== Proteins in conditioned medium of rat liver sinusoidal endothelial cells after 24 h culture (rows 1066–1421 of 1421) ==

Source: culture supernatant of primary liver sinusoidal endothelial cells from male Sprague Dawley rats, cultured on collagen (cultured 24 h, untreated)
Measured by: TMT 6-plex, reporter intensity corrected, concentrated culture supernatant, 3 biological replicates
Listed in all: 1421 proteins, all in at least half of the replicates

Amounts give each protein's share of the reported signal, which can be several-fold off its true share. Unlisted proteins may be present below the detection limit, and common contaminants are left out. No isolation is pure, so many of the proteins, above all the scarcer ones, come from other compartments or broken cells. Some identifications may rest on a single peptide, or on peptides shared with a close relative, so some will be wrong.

rank,gene,abundance (ppm)
1066,Lims1,51
1067,Rps13,51
1068,Pcdhgc3,50
1069,Upb1,50
1070,Cmbl,50
1071,Brk1,50
1072,Lsp1,49
1073,RGD1565048,49
1074,Rwdd1,49
1075,Sf3b2,49
1076,Anp32e,49
1077,Pcna,48
1078,Lrmp,48
1079,Sec23b,47
1080,Fgl2,47
1081,Cd300a,47
1082,Apcs,47
1083,Psmd11,47
1084,Rars1,47
1085,Vps26b,46
1086,Sult1a1,46
1087,Atp6v1e1,46
1088,Mylk,46
1089,Capns1,46
1090,Mapk12,45
1091,Mccc2,45
1092,Hdgfl3,45
1093,Cops5,45
1094,Dmbt1,45
1095,Rpl28,45
1096,Jam2,44
1097,Lmod3,44
1098,Crkl,44
1099,Tjp2,44
1100,Plbd1,44
1101,Adk,44
1102,Fst,44
1103,Tsta3,43
1104,Emilin1,43
1105,Fubp1,43
1106,Ensa,43
1107,Acin1,43
1108,Hs1bp3,43
1109,Slpil2,43
1110,Igh-1a,42
1111,Nrp1,42
1112,Ppp1r7,42
1113,Nenf,41
1114,Chchd4,41
1115,RGD1304704,41
1116,Sp100,41
1117,Epn1,41
1118,Tmsb10,41
1119,Ubqln1,41
1120,Pfkl,40
1121,Psmd8,40
1122,Plekho2,40
1123,Rps5,40
1124,Ces2a,40
1125,Acadvl,40
1126,Lsm2,40
1127,Bin2,40
1128,Efnb1,40
1129,Lamtor3,39
1130,Gga1,39
1131,Cp,39
1132,Copz1,39
1133,Hnrnpm,39
1134,Igfbp4,39
1135,Srsf6,39
1136,Srpra,39
1137,Abhd11,39
1138,Eif3m,38
1139,Ndrg2,38
1140,Gsta4,38
1141,RGD1311703,38
1142,Carhsp1,38
1143,Cope,38
1144,Nans,38
1145,Matr3,38
1146,Plcd1,38
1147,Il1rap,37
1148,Mapk14,37
1149,Pla2r1,37
1150,Gpc4,37
1151,Isg15,36
1152,Triobp,36
1153,Rps26,36
1154,Rbks,36
1155,Dkc1,36
1156,Adss,36
1157,Snd1,35
1158,Btf3,35
1159,S100a11,34
1160,Synm,34
1161,Fam3c,34
1162,Gnb1,34
1163,Itpa,34
1164,Sgta,34
1165,Bhmt2,34
1166,Aldh2,33
1167,Cd44,33
1168,Adgre1,33
1169,Lbr,33
1170,Eif4a2,33
1171,Eif3g,33
1172,Clic2,33
1173,Thbd,33
1174,Stard10,33
1175,Mycbp,33
1176,Nap1l4,33
1177,Cd82,33
1178,Mrpl12,33
1179,Top1,33
1180,Fadd,33
1181,Mpzl1,32
1182,Man2a1,32
1183,Btd,32
1184,Epb41,32
1185,Raly,32
1186,Nap1l1,32
1187,Scamp1,31
1188,Cct5,31
1189,Gorasp2,31
1190,Shisa5,31
1191,Vapb,31
1192,Atg3,31
1193,Acyp1,31
1194,Ampd2,31
1195,Eif3k,31
1196,Rps17,31
1197,Sparcl1,31
1198,Rab14,31
1199,Ssb,30
1200,Trip10,30
1201,Nrdc,30
1202,Dnajb4,30
1203,Eprs,29
1204,Col14a1,29
1205,Arhgap17,29
1206,Capn1,29
1207,F11r,29
1208,Plpbp,29
1209,Snrpb/Snrpn,29
1210,Ganab,29
1211,Dynll2,29
1212,Ttpa,28
1213,Psmd4,28
1214,Pld4,28
1215,Spon2,28
1216,Rtn1,28
1217,Pawr,27
1218,Snx18,27
1219,Lyn,27
1220,Htatsf1,27
1221,Pdlim5,27
1222,Eif4g1,27
1223,Pkig,26
1224,Lactb2,26
1225,Creld2,26
1226,Hnrnph3,26
1227,Ifit2,26
1228,Adam10,26
1229,Ppp1r18,26
1230,Hgf,25
1231,Dctn1,25
1232,Rpl19,25
1233,Cul3,25
1234,Actr1a,25
1235,Commd10,25
1236,Hnrnpl,25
1237,Nfkb2,25
1238,Cygb,24
1239,Rpl8,24
1240,Ide,24
1241,Snap23,24
1242,Cct2,24
1243,Plxnd1,24
1244,Tars1,24
1245,Lsm5,24
1246,Gnpda2,24
1247,Napa,24
1248,Psmd13,23
1249,Cops2,23
1250,Mia3,23
1251,Aco2,23
1252,Ak3,23
1253,Akr1b7,23
1254,Swap70,22
1255,Cnn2,22
1256,Rpl31,22
1257,Fnbp1,22
1258,Hao1,22
1259,LOC100912707,22
1260,Sema6b,22
1261,Actl6a,22
1262,Arf5,22
1263,Asrgl1,21
1264,Ptpn12,21
1265,Alcam,21
1266,Aldh1a3,21
1267,Gla,21
1268,Ddrgk1,21
1269,Sh3glb1,21
1270,Bpnt1,21
1271,Srgn,21
1272,Parvb,21
1273,Stom,20
1274,Abca8a,19
1275,Psmd1,19
1276,LOC103690164,18
1277,Prrc2b,18
1278,Commd8,18
1279,Ssrp1,18
1280,Sectm1a,18
1281,Mien1,18
1282,Steap4,18
1283,Ppp6c,18
1284,Mt1,18
1285,Cisd1,18
1286,Hmgcl,17
1287,Necap1,17
1288,Ethe1,17
1289,Ptgr2,17
1290,Ppp1r9b,17
1291,Psmc3,17
1292,Fkbp15,17
1293,Rpe,17
1294,P81827,17
1295,Pc,16
1296,Ssbp1,16
1297,Myct1,16
1298,Cd276,16
1299,Ctbs,16
1300,Igtp,16
1301,Bag1,16
1302,Anxa2,16
1303,Rtca,16
1304,Plod3,16
1305,Smarcc2,16
1306,Cd302,16
1307,Sardh,16
1308,Tpbg,16
1309,Shmt1,16
1310,Nudt5,16
1311,Stx3,16
1312,Mob1a,15
1313,Plcb3,15
1314,Fgfr1,15
1315,Letm1,15
1316,Ppie,14
1317,Ap1s2,14
1318,Dcun1d1,14
1319,Rplp2,14
1320,Lamtor1,14
1321,Esd,14
1322,Etfa,14
1323,Scaf4,13
1324,Atp6ap2,13
1325,Acox3,13
1326,Q6LED0,13
1327,Chmp3,13
1328,Bmp1,13
1329,Atp6v1c1,13
1330,Cops3,13
1331,Ckmt1/Ckmt2,13
1332,Ppp5c,13
1333,Shtn1,13
1334,Ctsf,12
1335,Sart1,12
1336,Kank3,12
1337,Kmt5c,12
1338,Eif5b,12
1339,Cops8,12
1340,Psme3,12
1341,Hgd,11
1342,Sgsh,11
1343,Cirbp,11
1344,Ppp1cb,11
1345,Vta1,11
1346,Ogdh,11
1347,Nmt1,11
1348,Tpp1,10
1349,Prkar2a,10
1350,Ubqln2,10
1351,Supt5h,10
1352,Cops6,9.9
1353,Coa6,9.8
1354,Cd1d,9.7
1355,Prmt1,9.7
1356,Eif1,9.6
1357,Fasn,9.5
1358,RT1-CE1,9.5
1359,Jpt2,9.4
1360,RGD1562399,9.3
1361,LOC100912534,9.2
1362,Thumpd1,9.2
1363,Opa1,9.1
1364,Xpo1,8.9
1365,Lrrc47,8.8
1366,Shank3,7.9
1367,Sephs1,7.8
1368,Cuta,7.8
1369,Stk24,7.7
1370,Chst15,7.6
1371,Gfap,7.4
1372,Hk1,7.3
1373,Col4a3bp,7.3
1374,Inpp5k,7.2
1375,Adamts9,7.1
1376,Trappc12,7.1
1377,Aimp2,7.1
1378,Usp5,7.1
1379,Tnfrsf1a,6.8
1380,Acbd3,6.7
1381,Gaa,6.7
1382,Psmd2,6.3
1383,Bud31,6.3
1384,Hyou1,6.1
1385,Sh3kbp1,6.1
1386,Eci2,5.9
1387,Rnpep,5.8
1388,Pdgfrl,5.7
1389,Sf3b4,5.6
1390,Arfgap2,5.6
1391,Mapt,5.6
1392,G6pdx,5.5
1393,Ubl4a,5.5
1394,Creg1,5.4
1395,M6pr,5.4
1396,Lamtor2,5.3
1397,Tor1aip1,5.2
1398,Psmd12,5.1
1399,Hbs1l,5
1400,Ppp1r14a,4.9
1401,Dnaja3,4.9
1402,Gbe1,4.8
1403,Ppm1f,4.8
1404,Eif6,4.5
1405,Dctn3,4.4
1406,Kank4,4.4
1407,Chmp5,4.2
1408,Trim25,3.6
1409,Gcdh,3.6
1410,Gps1,3.5
1411,Nedd4,3.5
1412,Selenom,3.5
1413,Nhp2,3.2
1414,Prp4k,3.2
1415,Rmdn1,3.1
1416,Pam,2.8
1417,Tmed10,2.7
1418,Pklr,2.4
1419,Cops9,1.9
1420,Ppme1,1.7
1421,Htra2,1.6